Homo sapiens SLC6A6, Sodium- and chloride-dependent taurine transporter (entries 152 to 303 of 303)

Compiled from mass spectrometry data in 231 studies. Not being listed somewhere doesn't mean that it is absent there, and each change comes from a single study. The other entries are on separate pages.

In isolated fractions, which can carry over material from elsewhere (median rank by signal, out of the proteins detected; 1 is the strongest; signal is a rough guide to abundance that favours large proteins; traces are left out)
IMR-90 cells, soluble fraction [#1800 of 7100 (1 study)]

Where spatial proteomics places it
plasma membrane [Flp-In 293 cells, iNeurons, A549 cells]

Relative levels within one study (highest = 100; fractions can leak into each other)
biliary tract cancer cell lines 100, central nervous system cancer cell lines 60, kidney cancer cell lines 60, liver cancer cell lines 39, down to autonomic ganglia cancer cell lines 16
LCC2 cells 100, BT-549 cells 82, HCC1954 cells 76, HCC1937 cells 53, down to SK-BR-3 cells 28
BT-20 cells 100, T47D cells 65, HCC38 cells 61, MCF7 cells 52, down to HCC1419 cells 29
REH cells cell surface 100, KOPN-8 cells cell surface 57, TOM-1 cells cell surface 27, EBV B lymphoblastoid cells cell surface 23, down to SEM cells cell surface 13
ALL-SIL cells 100, MOLT-16 cells 94, CCRF-CEM cells 94, KARPAS-45 cells 84, down to ALL-PO cells 21
fractions of neural stem cells: nucleus 100, whole 44, cytosol 27

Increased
human A375 melanoma cells | gemcitabine plus JNK-IN-8 vs gemcitabine alone | 2.2-fold (n=3)
human A375 melanoma cells | riboflavin-deficient vs 1 µM riboflavin medium, 96 h | 1.7-fold (n=5)
human A375 melanoma cells | riboflavin-deficient vs 1 µM riboflavin medium, 144 h | 1.6-fold (n=5)
human A673 Ewing sarcoma cells with doxycycline-inducible EWSR1-FLI1 shRNA | doxycycline-induced EWSR1-FLI1 knockdown vs untreated | 1.6-fold (n=3)
human BE(2)-C neuroblastoma cells | metabolite adjuvants vs without adjuvants | 1.6-fold (n=3)
cultured human brain endothelial cells | interferon gamma vs untreated | 2.5-fold (n=3)
cultured human cells (FamC set) | Torin plus ATR inhibitor vs Torin alone | 2-fold (n=4)
cultured human cells | FBL knockdown vs scrambled control, 48 h | 1.6-fold (n=3)
cultured human cells | FBL knockdown vs scrambled control, 96 h | 1.6-fold (n=3)
human HCC827 lung adenocarcinoma cells | gefitinib-resistant HCC827/GR vs parental HCC827 | 4.5-fold (n=3)
human Hep3B hepatoma cells with endogenous PNPLA3 (HiBiT-tagged) | PNPLA3-I148M vs wild-type PNPLA3 | 1.3-fold (n=8)
hepatic progenitor cells (day 9 of differentiation) derived from human embryonic stem cells | HNF4A DNA-binding domain deletion vs wild type, at day 9 | 2.6-fold (n=4)
hepatic progenitor cells (day 9 of differentiation) derived from human embryonic stem cells | HNF4A SUMO consensus motif mutant (K365R, D367A) vs wild type, at day 9 | 1.9-fold (n=4)
human HFFF-TERT fibroblasts | MG132 (from 2 h after infection) vs no MG132, in vaccinia virus infection at 12 h | 1.8-fold (n=3)
cell surface of human HF-TERT fibroblasts infected with HCMV for 72 h | HCMV lacking UL148 vs wild-type HCMV | 1.7-fold (n=2)
human HMC3 microglial cells | Torin2 (24 h) vs DMSO | 1.5-fold (n=3)
human induced pluripotent stem cells 201B7 vs human dermal fibroblasts HDF1388 in culture | iPSC 201B7 vs parental dermal fibroblasts | 6.6-fold (n=3)
NP-40-soluble proteins of human K562 cells | heat shock (1 h recovery) vs mock shock | 1.4-fold (n=3)
lysosomes isolated by Lyso-IP from human K562 CRISPRi cells (total lysosomal extract) | MYLIP knockdown vs non-targeting control | 1.4-fold (n=3)
lysosomes isolated by Lyso-IP from human K562 CRISPRi cells (total lysosomal extract) | ATP6V1E1 knockdown vs non-targeting control | 1.3-fold (n=3)
immortalized human KM155C25 skeletal muscle satellite cells | differentiation day 1 (24 h) vs proliferating myoblasts (day -1) | 4.3-fold (n=3)
immortalized human KM155C25 skeletal muscle satellite cells | differentiation day 2 (48 h) vs proliferating myoblasts (day -1) | 1.5-fold (n=3)
membrane proteins from human lung adenocarcinoma cell lines | CL1-5 cell line vs CL1-0 cell line | 4-fold (n=3)
cultured human lung endothelial cells | interferon gamma vs untreated | 2.6-fold (n=3)
human MCF7 breast cancer cells | co-culture with MDA-MB-231 cells (24 h, Transwell) vs culture alone | 1.3-fold (n=3)
human MCF7 breast cancer cells | tamoxifen-resistant (TAMR) vs parental, both serum-starved and unstimulated | 2.3-fold (n=3)
human MCF7 breast cancer cells | long-term estrogen-deprived (LTED) cells in their own estrogen-free medium vs parental cells in normal medium | 1.7-fold (n=3)
human MCF7 breast cancer cells | tamoxifen-resistant (TAMR) cells with 4-hydroxytamoxifen vs parental cells in normal medium | 2-fold (n=3)
human MDA-MB-231 breast cancer cells | PLXNB2 siRNA knockdown vs control siRNA, both as clusters | 2-fold (n=3)
human PANC-1 pancreatic cancer cells | RMC-7977 (168 h) vs DMSO | 4.3-fold (n=3)
pancreatic cells differentiated in vitro from human embryonic stem cell line HUES8 | day 59 duct-like organoids vs day 13 pancreatic progenitors | 1.4-fold (n=3)
human PaTu-8988T pancreatic cancer cells | 5 uM brequinar (24 h) vs DMSO | 1.3-fold (n=3)
in vitro differentiated human SGBS adipocytes | 10 µM TBBPA vs DMSO (8 days) | 2.7-fold (n=4)
small extracellular vesicles from human triple-negative breast cancer cells | chloroquine vs untreated | 1.7-fold (n=3)
human U251 glioblastoma cells carrying doxycycline-inducible shRNA | DYRK1A shRNA vs scramble control, both with doxycycline for 72 h | 1.7-fold (n=3)
human U251 glioblastoma cells under continuous temozolomide treatment | temozolomide for 6 days vs untreated | quantified only in Day 6 (n=5)
human U251 glioblastoma cells under continuous temozolomide treatment | temozolomide for 10 days vs untreated | quantified only in Day 10 (n=5)
human UM-Chor1 chordoma cells expressing Cas9 | TBXT-inhibiting DARPin D4 vs control DARPin E3_5, both with non-targeting sgRNA | 1.5-fold (n=3)
human UM-Chor1 chordoma cells expressing Cas9 | TBXT-inhibiting DARPin D4 vs control DARPin E3_5, both with IGFBP3 knockout | 1.6-fold (n=3)

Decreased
human A375 melanoma cells | gemcitabine (20 nM, 24 h) vs untreated | 1.7-fold (n=3)
human A375 melanoma cells | CR-1-31-B (10 nM, 36 h) vs DMSO | 1.7-fold (n=4)
BRAF-inhibitor-resistant human A375R melanoma cells selected with PLX4032 | CR-1-31-B (10 nM, 36 h) vs DMSO | 1.5-fold (n=4)
human A431 epidermoid carcinoma cells | gefitinib (48 h) vs untreated, both with BCL6 siRNA | 1.3-fold (n=3)
human A549 lung adenocarcinoma cells pre-treated with interferon alpha | RTCB knockout vs non-targeting control, both pre-treated with interferon alpha | 1.5-fold (n=4)
human A549 lung adenocarcinoma cells | bleomycin (60 ug/mL, 72 h) vs DMSO control | 1.7-fold (n=5)
differentiated polarized monolayers of human ARPE-19 cells | LPS (24 h) vs untreated | 1.8-fold (n=3)
human clear cell renal cell carcinoma (ccRCC) cell line cells | STBD1 siRNA knockdown vs control siRNA | 2.1-fold (n=3)
differentiated epithelial cells of human colon organoids grown in vitro vs stem cells of human colon organoids grown in vitro | differentiated cells vs stem cells | 2.2-fold (n=3)
10-week cortical organoids differentiated from human induced pluripotent stem cells vs human induced pluripotent stem cells (UCLiOO017-A-1 line) | cortical organoids (IDMA medium) vs undifferentiated iPSCs | 1.9-fold (n=3)
embryoid bodies differentiated from human H9 embryonic stem cells vs human H9 embryonic stem cells | embryoid body differentiation vs undifferentiated stem cells | 2.4-fold (n=3)
human HCCLM3 hepatocellular carcinoma cells | TGFB1 (10 ng/mL, 48 h) vs untreated | 2.4-fold (n=3)
human HCT-116 colon cancer cells | CB039 (24 h) vs DMSO | 1.9-fold (n=4)
mitochondria isolated from human HEK293 cells | YME1L siRNA vs control siRNA, in wild type | 2.8-fold (n=3)
human HEK293 cells | COX6B1 knockout vs wild type | 4-fold (n=3)
human HEK293 cells | ATP5F1B knockout vs wild type | 1.8-fold (n=3)
human HEK cells with inducible His-tagged SPG7 | doxycycline-induced SPG7 E409Q vs uninduced (DMSO) | 1.9-fold (n=5)
immature hepatocytes (day 16 of differentiation) derived from human embryonic stem cells | HNF4A DNA-binding domain deletion vs wild type, at day 16 | 1.6-fold (n=4)
human HFF-1 foreskin fibroblasts | HCMV infection (48 h) vs mock, in ZAP knockout cells | 1.8-fold (n=4)
human HFF-1 foreskin fibroblasts | HCMV infection (72 h) vs mock, in ZAP knockout cells | 1.6-fold (n=4)
human Huh7 hepatoma cells | MERS-CoV infection (24 h) vs mock | 1.4-fold (n=3)
human Huh7.5 hepatoma cells transduced with lentivirus | dengue virus 2 infection vs mock, in empty-vector control cells | 2.3-fold (n=5)
NP-40-insoluble fraction of human IMR90 lung fibroblasts | replicative senescent vs proliferative | 2.3-fold (n=4)
NP-40-insoluble fraction of human IMR90 lung fibroblasts | replicative senescent vs proliferative, both ATP-supplemented | 2.7-fold (n=4)
NP-40-soluble fraction of human IMR90 lung fibroblasts | replicative senescent vs proliferative | 2.2-fold (n=4)
NP-40-soluble fraction of human IMR90 lung fibroblasts | replicative senescent vs proliferative, both ATP-supplemented | 2.1-fold (n=4)
total lysate of human IMR90 lung fibroblasts | replicative senescent vs proliferative | 2.3-fold (n=4)
proliferative early-passage human IMR90 lung fibroblasts | Inflachromene (5 days) vs untreated | 1.9-fold (n=3)
proliferative early-passage human IMR90 lung fibroblasts | serum starvation (0.01% FBS, 1 day) vs complete medium | 1.8-fold (n=3)
human IMR90 lung fibroblasts | replicative senescence vs proliferative cells | 2.4-fold (n=4)
human IMR90 lung fibroblasts | replicative senescence vs proliferative | 2.2-fold (n=4)
human IMR90 lung fibroblasts | replicative senescence vs proliferative, both treated with 8 uM Bortezomib for 4 h | 2.1-fold (n=4)
induced hepatocytes differentiated from human iPSCs in culture vs human induced pluripotent stem cells | induced hepatocytes vs iPSCs, both control | quantified only in iPSC control (n=5)
H9 human embryonic stem cells differentiating into induced neurons by NGN2 induction | day 2 vs day 0 of neuronal differentiation | 1.9-fold (n=2)
H9 human embryonic stem cells differentiating into induced neurons by NGN2 induction | day 4 vs day 0 of neuronal differentiation | 10-fold (n=2)
H9 human embryonic stem cells differentiating into induced neurons by NGN2 induction | day 6 vs day 0 of neuronal differentiation | 14-fold (n=2)
H9 human embryonic stem cells differentiating into induced neurons by NGN2 induction | day 8 vs day 0 of neuronal differentiation | 24-fold (n=2); this study has 2 more such comparisons
human iPSC-derived cells carrying doxycycline-inducible NGN2, cultured feeder-free | day 7 of neuronal induction vs undifferentiated iPSCs | 5.7-fold (n=3)
human iPSC-derived cells carrying doxycycline-inducible NGN2, cultured feeder-free | day 14 of neuronal induction vs undifferentiated iPSCs | 3.9-fold (n=3)
human induced pluripotent stem cells differentiated into keratinocytes in culture | day 17 of differentiation vs day 0 | 2.9-fold (n=5)
human induced pluripotent stem cells differentiated into keratinocytes in culture | passage 0 vs day 17 of differentiation | 3-fold (n=5)
human jejunal enteroids derived from adult stem cells | apical-out suspension culture vs Matrigel culture, both in differentiation medium for 6 days | 2.5-fold (n=4)
human Jurkat T cells | activation for 6 h vs unstimulated | 1.5-fold (n=3)
human Jurkat T cells | activation for 18 h vs unstimulated | 2.1-fold (n=3)
human K562 chronic myeloid leukemia cells and their imatinib-resistant derivative ImR | imatinib vs untreated in K562 | 1.7-fold (n=4)
human LX2 hepatic stellate cells | 25% cell-free amniotic fluid vs none, both with TGFb | 1.6-fold (n=3)
extracellular vesicles secreted by human MOLM-14 acute myeloid leukemia cells | 100 nM crenolanib vs DMSO control | 3-fold (n=3)
extracellular vesicles secreted by human MOLM-14 acute myeloid leukemia cells | 10 nM crenolanib plus 50 nM HPI-1 vs DMSO control | 2.4-fold (n=3)
in vitro polarized macrophages derived from blood monocytes of healthy donors | M1 polarization (LPS + IFN-gamma) vs M2 polarization (IL-4 + IL-13) | quantified only in M2 macrophages (n=3)
human monocyte-derived macrophages | metformin vs no metformin, both with IFN-gamma | 2.6-fold (n=8)
human monocyte-derived M1 macrophages (M-CSF differentiated, then LPS and IFN-γ for 2 days) | extracellular ORF8 (12 h) vs mock | 1.7-fold (n=3)
human OV231 ovarian cancer cells | wheldone (1 µM, 24 h) vs DMSO | 1.5-fold (n=3)
human OV81.2 ovarian cancer cells | wheldone (1 µM, 24 h) vs DMSO | 1.8-fold (n=3)
human PaTu-8902 pancreatic cancer cells | 500 nM brequinar (7 days) vs DMSO | 1.9-fold (n=3)
human PaTu-8902 pancreatic cancer cells | 5 uM brequinar (7 days) vs DMSO | 3.7-fold (n=3)
human PC-3 prostate cancer cells | β-boswellic acid (50 µM, 48 h) vs untreated | 1.9-fold (n=3)
human PSN1 pancreatic cancer cells | JNJ-64619178 plus indisulam (96 h) vs DMSO | 2-fold (n=8)
human SH-SY5Y neuroblastoma cells | retinoic acid in 3% FBS for 6 days vs undifferentiated | 3-fold (n=3)
human SH-SY5Y neuroblastoma cells | retinoic acid then retinoic acid plus TPA in 3% FBS for 6 days vs undifferentiated | 3.1-fold (n=3)
human SH-SY5Y neuroblastoma cells | differentiation for 10 days vs undifferentiated, wild type | 1.8-fold (n=3)
human SU-DHL-6 diffuse large B cell lymphoma cells | DOT1L inhibitor plus EZH2 inhibitor vs DMSO | 1.7-fold (n=4)
human SW1222 colorectal cancer cells | hypoxia vs normoxia, both at pH 6.4 | 2.1-fold (n=3)
human SW1222 colorectal cancer cells | acidic pH 6.4 vs pH 7.4, both in hypoxia | 3.2-fold (n=3)
human SW620 colorectal adenocarcinoma cells vs human SW480 colorectal adenocarcinoma cells | SW620 vs SW480 cells | 1.6-fold (n=3)
human naive pluripotent stem cells differentiated in 2D culture toward trophectoderm | 2% DMSO vs N2B27 medium without DMSO | 3.2-fold

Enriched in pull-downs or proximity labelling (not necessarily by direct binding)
anti-HA pull-downs from human A549 cells constitutively expressing HA-tagged proteins | HA-calnexin pull-down vs HA tag alone, mock-infected | quantified only in CNX mock (n=4)
anti-HA pull-downs from human A549 cells expressing HA-tagged viral proteins | HA-SARS-CoV ORF3a pull-down vs control pull-down | quantified only in SARS ORF3a (n=4)
PhastID proximity-labeling streptavidin pull-downs from human A549 cells | wild-type KRAS PhastID pull-down vs no-bait control | quantified only in KRAS WT bait (n=3)
PhastID proximity-labeling streptavidin pull-downs from human A549 cells | KRAS G12C PhastID pull-down vs no-bait control | quantified only in KRAS G12C bait (n=3)
PhastID proximity-labeling streptavidin pull-downs from human A549 cells | KRAS G12D PhastID pull-down vs no-bait control | quantified only in KRAS G12D bait (n=3)
PhastID proximity-labeling streptavidin pull-downs from human A549 cells | KRAS G12V PhastID pull-down vs no-bait control | quantified only in KRAS G12V bait (n=3)
streptavidin pull-downs of biotinylated proteins from CD9-knockout human A549 lung epithelial cells | CD9-TurboID vs cytosolic TurboID, 30 min biotin | quantified only in CD9 uninfected 30 min (n=3)
streptavidin pull-downs of biotinylated proteins from CD9-knockout human A549 lung epithelial cells | CD9-TurboID vs cytosolic TurboID, 60 min biotin | quantified only in CD9 uninfected 60 min (n=3)
streptavidin pull-downs of biotinylated proteins from CD9-knockout human A549 lung epithelial cells | CD9-TurboID vs cytosolic TurboID, 240 min biotin | quantified only in CD9 uninfected 240 min (n=3)
streptavidin pull-downs from sucrose-gradient fractions of human cells expressing MyrPalm-BirA* | biotin vs no biotin in MyrPalm-BirA* cells | quantified only in MyrPalm plus biotin (n=3)
streptavidin pull-downs from sucrose-gradient fractions of human cells expressing MyrPalm-BirA* vs streptavidin pull-downs from sucrose-gradient fractions of human cells expressing BirA* | MyrPalm-BirA* with biotin vs non-targeted BirA* | quantified only in MyrPalm plus biotin (n=2)
streptavidin pull-downs of biotinylated proteins from human HEK293 cells | TurboID-CFTR WT pull-down vs non-transfected cells | quantified only in TurboID-CFTR WT (n=4)
cell surface of human 293T cells | biotinylated glycoproteins vs non-biotinylated background, parental cells | 55-fold (n=4)
anti-FLAG pull-downs from human HEK293T cells | FLAG-USP19 pull-down vs FLAG-MXRA8 pull-down | 5.9-fold (n=4)
anti-FLAG pull-downs from human Huh7 cells expressing FLAG-tagged dengue virus envelope protein | wild-type envelope pull-down vs control pull-down | 12-fold (n=3)
anti-FLAG pull-downs from human Huh7 cells expressing FLAG-tagged dengue virus envelope protein | E273T envelope pull-down vs control pull-down | 14-fold (n=3)
streptavidin pull-downs from patient-derived glioblastoma culture U3017MG | surface-biotinylated capture vs control capture, hypoxia | quantified only in Surface hypoxia (n=3)
streptavidin pull-downs from human U87MG glioma cells | surface-biotinylated capture vs control capture, normoxia | quantified only in Surface normoxia (n=3)
streptavidin pull-downs from human U87MG glioma cells | surface-biotinylated capture vs control capture, hypoxia | quantified only in Surface hypoxia (n=3)
streptavidin pull-downs from human U87MG glioma cells | endocytosed biotinylated capture vs control capture, normoxia | quantified only in Endocytosed normoxia (n=3)
streptavidin pull-downs from human U87MG glioma cells | endocytosed biotinylated capture vs control capture, hypoxia | quantified only in Endocytosed hypoxia (n=3)

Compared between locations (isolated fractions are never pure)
Homo sapiens CD4+ T cells | membrane/organelle fraction vs cytosol, resting cells | 6.2-fold higher (n=3)
conditioned medium of human DiFi colorectal cancer cells | exomeres vs extracellular vesicle pellet, 2D culture | quantified only in EV pellet 2D (n=3)
conditioned medium of human DiFi colorectal cancer cells | supermeres vs extracellular vesicle pellet, 2D culture | quantified only in EV pellet 2D (n=3)
Homo sapiens | HUVECs vs iPSCs | quantified only in iPSC (n=3)
Homo sapiens | hiPS cells vs HEK293 cells, both carrying inducible KRAB-dCas9 | 41-fold higher (n=3)
extracellular vesicles from conditioned medium of human Jurkat cells | 100,000 g pellet vs 10,000 g pellet | 2.7-fold higher (n=3)
human neural stem cells | nucleus vs whole cell input | 2-fold higher (n=4)
human neural stem cells | nucleus vs cytosol | 3.5-fold higher (n=4)

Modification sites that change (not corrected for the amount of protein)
K11 ubiquitylation (GlyGly on lysine) (P31641): left atrial appendage tissue of patients undergoing cardiac valve surgery | atrial fibrillation vs sinus rhythm | 1.7-fold higher (n=3)
K15 ubiquitylation (GlyGly on lysine) (P31641): left atrial appendage tissue of patients undergoing cardiac valve surgery | atrial fibrillation vs sinus rhythm | 1.7-fold higher (n=3)
K6 ubiquitylation (GlyGly on lysine) (P31641): left atrial appendage tissue of patients undergoing cardiac valve surgery | atrial fibrillation vs sinus rhythm | 2.3-fold higher (n=3)
S21 phosphorylation (P31641): human A549 cells | HBSS starvation (1 h) vs fed DMEM | 1.6-fold lower (n=6)
S21 phosphorylation (P31641): human BL-2 Burkitt lymphoma cells | 30 min anti-IgM stimulation vs unstimulated, both with DMSO solvent | 2.6-fold lower (n=2)
S21 phosphorylation (P31641): human OVCAR5 ovarian cancer cells | cisplatin for 24 h vs untreated, V5 control cells | 1.9-fold lower (n=4)
S21 phosphorylation (P31641): human OVCAR5 ovarian cancer cells | cisplatin for 24 h vs untreated, V5-CT45 cells | 1.7-fold lower (n=4)
S21 phosphorylation (P31641): human PANC-1 pancreatic carcinoma cells | vvDD-IL2 vaccinia virus infection vs mock | 1.8-fold lower (n=4)
S21 phosphorylation (P31641): human U251 glioblastoma cells carrying doxycycline-inducible shRNA | DYRK1A knockdown (doxycycline 72 h) vs same cells without doxycycline | 2.1-fold lower (n=4)
S25 phosphorylation (P31641): human pluripotent stem cells differentiating into cerebral organoids | 8 days vs 0 min of differentiation | 1.6-fold lower (n=4)
T596 phosphorylation (P31641): human PANC-1 pancreatic carcinoma cells | vvDD-IL2 vaccinia virus infection vs mock | 1.7-fold lower (n=4)